Polar metabolites in caecal contents of conventional mouse (Mus musculus)

Caecal contents were collected from unstressed adult male C57BL/6J mice with a normal gut microbiota and profiled by untargeted LC-MS. The mice served as controls in a study of acute restraint stress: before culling they were moved to a fresh cage and transported like the stressed animals. This fraction covers early-eluting polar compounds such as amino acids, nucleobases and small amines.

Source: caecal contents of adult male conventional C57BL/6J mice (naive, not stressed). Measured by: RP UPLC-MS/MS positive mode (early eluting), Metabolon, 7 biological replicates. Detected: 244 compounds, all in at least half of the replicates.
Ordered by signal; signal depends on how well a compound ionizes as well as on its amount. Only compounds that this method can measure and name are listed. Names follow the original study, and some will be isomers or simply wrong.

| molecule | detected in |
| --- | --- |
| Glutamic acid | 7/7 |
| Phenylalanine | 7/7 |
| Methionine | 7/7 |
| Isoleucine | 7/7 |
| Leucine | 7/7 |
| Proline | 7/7 |
| Arginine | 7/7 |
| Lysine | 7/7 |
| Alanine | 7/7 |
| 5-Aminovaleric acid | 7/7 |
| Citrulline | 7/7 |
| Hypoxanthine | 7/7 |
| Glutamine | 7/7 |
| N,N,N-Trimethyl-5-aminovaleric acid | 7/7 |
| Nicotinic acid | 7/7 |
| Threonine | 7/7 |
| Tyrosine | 7/7 |
| Guanine | 7/7 |
| Aspartic acid | 7/7 |
| Tryptophan | 7/7 |
| Choline | 7/7 |
| Urocanic acid | 7/7 |
| Serine | 7/7 |
| Asparagine | 7/7 |
| Imidazolepropionic acid | 7/7 |
| N,N-Dimethylvaline | 7/7 |
| N,N-Dimethylalanine | 7/7 |
| Deoxycarnitine | 7/7 |
| Xanthine | 7/7 |
| Pipecolic acid | 7/7 |
| Cytidine | 7/7 |
| Creatine | 7/7 |
| Glycylvaline | 7/7 |
| Carboxyethyl-GABA | 7/7 |
| Adenine | 7/7 |
| N-Acetylglucosamine or N-Acetylgalactosamine | 7/7 |
| Phosphate | 7/7 |
| Pantothenic acid | 7/7 |
| Uracil | 7/7 |
| Methionine sulfoxide | 7/7 |
| Betaine | 7/7 |
| Glycine | 7/7 |
| Glycylleucine | 7/7 |
| Glycylisoleucine | 7/7 |
| Inosine | 7/7 |
| N-Methylproline | 7/7 |
| 2'-Deoxyadenosine | 7/7 |
| Formiminoglutamic acid | 7/7 |
| N-Acetylglutamic acid | 7/7 |
| 1-Methyl-5-imidazoleacetic acid | 7/7 |
| Ornithine | 7/7 |
| Alanylleucine | 7/7 |
| Pyridoxine | 7/7 |
| Fructosyllysine | 7/7 |
| Adenosine | 7/7 |
| Valylglycine | 7/7 |
| 2-Oxoarginine (tentative) | 7/7 |
| 4-Guanidinobutanoic acid | 7/7 |
| Pyridoxal | 7/7 |
| Valylleucine | 7/7 |
| Cytosine | 7/7 |
| Phe-Gly | 7/7 |
| N,N,N-Trimethyl-alanylproline betaine | 7/7 |
| Taurine | 7/7 |
| ADMA or SDMA | 7/7 |
| Spermidine | 7/7 |
| 2'-Deoxycytidine | 7/7 |
| N-Methyl-GABA | 7/7 |
| Leucylalanine | 7/7 |
| 7-Methylguanine | 7/7 |
| N6,N6,N6-Trimethyllysine | 7/7 |
| N-Carbamoylputrescine | 7/7 |
| N,N-Dimethyl-5-aminovaleric acid | 7/7 |
| trans-4-Hydroxyproline | 7/7 |
| Glutamic acid gamma-methyl ester | 7/7 |
| Lys-Leu | 7/7 |
| Valylglutamine | 7/7 |
| Carnitine | 7/7 |
| Pyridoxamine | 7/7 |
| beta-Alanine | 7/7 |
| N1,N8-Diacetylspermidine (tentative) | 7/7 |
| Creatinine | 7/7 |
| dCMP | 7/7 |
| Phosphocholine | 7/7 |
| Hydroxymethylpyrimidine | 7/7 |
| N-Acetylputrescine | 7/7 |
| Diaminopimelic acid | 7/7 |
| N6-Carboxyethyllysine | 7/7 |
| N-Acetylcadaverine | 7/7 |
| Leucylglutamine (tentative) | 7/7 |
| gamma-Glutamyl-epsilon-lysine | 7/7 |
| Oxindole | 7/7 |
| N-Acetylhistidine | 7/7 |
| 1-Methyladenine | 7/7 |
| N1-Acetylspermidine or N8-Acetylspermidine | 7/7 |
| N-Acetylneuraminic acid | 7/7 |
| N6-Carboxymethyllysine | 7/7 |
| N-alpha-Acetylornithine | 7/7 |
| Stachydrine | 7/7 |
| Dimethylglycine | 7/7 |
| N-Acetylglutamine | 7/7 |
| Glycerophosphoglycerol | 7/7 |
| gamma-Glutamyllysine | 7/7 |
| Glycerol 3-phosphate | 7/7 |
| CMP | 7/7 |
| Glutaminylleucine | 7/7 |
| 2-Hydroxyglutaric acid | 7/7 |
| CAR 2:0 | 7/7 |
| Phe-Ala | 7/7 |
| Histidylalanine | 7/7 |
| Trigonelline | 7/7 |
| N6-Formyllysine | 7/7 |
| dAMP | 7/7 |
| Cysteine | 7/7 |
| 1-Methyl-4-imidazoleacetic acid | 7/7 |
| 5-Methyl-2'-deoxycytidine | 7/7 |
| Imidazoleacetic acid | 7/7 |
| N-Acetylarginine | 7/7 |
| Prolylglycine | 7/7 |
| N-Methylalanine | 7/7 |
| Chlormequat | 7/7 |
| Argininic acid (tentative) | 7/7 |
| Riboflavin | 7/7 |
| Thiamine | 6/7 |
| Threonylphenylalanine | 7/7 |
| N6-Methyladenosine | 7/7 |
| Sedoheptulose 7-phosphate | 6/7 |
| Trimethylamine N-oxide | 7/7 |
| AMP | 7/7 |
| Xanthurenic acid | 7/7 |
| Nicotinamide riboside | 7/7 |
| 2-Piperidinone | 7/7 |
| N-Acetylproline | 7/7 |
| N-Acetylserine | 7/7 |
| N6-Methyllysine | 7/7 |
| Nicotinamide | 7/7 |
| N-Acetylhistamine | 7/7 |
| Sarcosine | 7/7 |
| Anserine | 7/7 |
| Imidazolelactic acid | 7/7 |
| 4-Methyl-5-thiazoleethanol | 7/7 |
| gamma-Glutamylvaline | 6/7 |
| Glycerophosphoethanolamine | 7/7 |
| Tryptophylglycine | 7/7 |
| gamma-Glutamylmethionine | 7/7 |
| Glycerophosphocholine | 7/7 |
| Homocitrulline | 7/7 |
| Pantetheine | 7/7 |
| N-Acetylmethionine sulfoxide | 7/7 |
| 3-Aminoisobutyric acid | 7/7 |
| Pyroglutamine (tentative) | 7/7 |
| N-Acetylisoputreanine | 7/7 |
| 1-Pyrroline-5-carboxylic acid | 7/7 |
| Methylphosphate | 7/7 |
| Butyrylputrescine or Isobutyrylputrescine | 7/7 |
| gamma-Glutamylphenylalanine | 7/7 |
| N-Acetylasparagine | 7/7 |
| Tyramine | 7/7 |
| N1-Methyl-4-pyridone-3-carboxamide | 7/7 |
| o-Tyrosine | 7/7 |
| gamma-Glutamylalanine | 7/7 |
| UMP | 7/7 |
| Picolinic acid | 7/7 |
| Mevalonolactone | 7/7 |
| Nicotinic acid riboside | 7/7 |
| Dipicolinic acid | 7/7 |
| Cysteinylglycine | 7/7 |
| Tryptamine | 6/7 |
| Anthranilic acid | 7/7 |
| 4-Acetamidobutanoic acid | 7/7 |
| N-Acetyl-1-methylhistidine (tentative) | 7/7 |
| Thiamine monophosphate | 6/7 |
| gamma-Glutamyltyrosine | 7/7 |
| 3-Ureidopropionic acid | 7/7 |
| CAR 4:0;OH | 7/7 |
| Guanidoacetic acid | 7/7 |
| N-Carbamoylalanine | 7/7 |
| dGMP | 7/7 |
| gamma-Glutamylthreonine | 7/7 |
| N-Carboxymethylalanine | 7/7 |
| 1-Methylguanosine | 7/7 |
| Cysteic acid | 7/7 |
| N-Acetylcitrulline | 7/7 |
| Thioproline | 7/7 |
| 2'-O-Methylcytidine | 7/7 |
| 3-Amino-2-piperidone | 7/7 |
| Serotonin | 7/7 |
| Spermine | 7/7 |
| Succinylcarnitine | 7/7 |
| Piperidine | 7/7 |
| Glycerophosphoinositol (tentative) | 7/7 |
| gamma-Glutamylglutamine | 7/7 |
| 3-Ureidoisobutyric acid | 7/7 |
| Argininosuccinic acid | 7/7 |
| N-Monomethylarginine | 7/7 |
| N-Acetyl-3-methylhistidine (tentative) | 7/7 |
| 1-Methyladenosine | 7/7 |
| N-Methylhydroxyproline (tentative) | 6/7 |
| Kynurenine | 7/7 |
| Quinolinic acid | 7/7 |
| N1,N12-Diacetylspermine | 7/7 |
| Dimethylethanolamine | 7/7 |
| Putrescine | 7/7 |
| Diacetylchitobiose | 7/7 |
| Cystine | 7/7 |
| 1-Methylhistamine | 7/7 |
| N2-Acetyl-N6-methyllysine | 6/7 |
| beta-Guanidinopropionic acid | 6/7 |
| gamma-Glutamylserine | 7/7 |
| Nicotianamine | 7/7 |
| Histamine | 7/7 |
| CAR 3:0;DC | 6/7 |
| S-Methylcysteine | 7/7 |
| 5-Hydroxyindoleacetic acid | 7/7 |
| N-Acetylcysteine | 7/7 |
| 5-Hydroxylysine | 7/7 |
| Cystathionine | 7/7 |
| gamma-Glutamylglycine | 5/7 |
| N-Acetylglucosaminylasparagine | 7/7 |
| 1-Methylhypoxanthine | 5/7 |
| Phenethylamine | 5/7 |
| Agmatine | 7/7 |
| gamma-Glutamylglutamic acid | 7/7 |
| Biotin | 7/7 |
| gamma-Glutamylhistidine | 6/7 |
| Cysteinesulfinic acid | 7/7 |
| gamma-Glutamylcitrulline (tentative) | 7/7 |
| CAR 5:0 | 5/7 |
| 2-Aminoheptanoic acid | 6/7 |
| Feruloylputrescine | 6/7 |
| Hercynine (tentative) | 7/7 |
| Pro-Hyp-Pro | 5/7 |
| Ergothioneine | 7/7 |
| Glycerophosphoserine (tentative) | 5/7 |
| Homostachydrine (tentative) | 6/7 |
| Pterin | 6/7 |
| Hypotaurine | 7/7 |
| N1-Methyl-2-pyridone-5-carboxamide | 6/7 |
| CAR 6:0;DC | 4/7 |
| Dihydrobiopterin | 6/7 |
| 2'-Deoxyadenosine 3'-monophosphate | 5/7 |
| 1-Ribosylimidazoleacetic acid (tentative) | 4/7 |
| N-Glycolylneuraminic acid | 6/7 |
| Methionine sulfone | 5/7 |

Free amino acids lead the list, as expected for gut contents where dietary and host proteins are being digested. Bacterial fermentation products are also prominent, including 5-aminovaleric acid, N,N,N-trimethyl-5-aminovaleric acid and imidazolepropionic acid.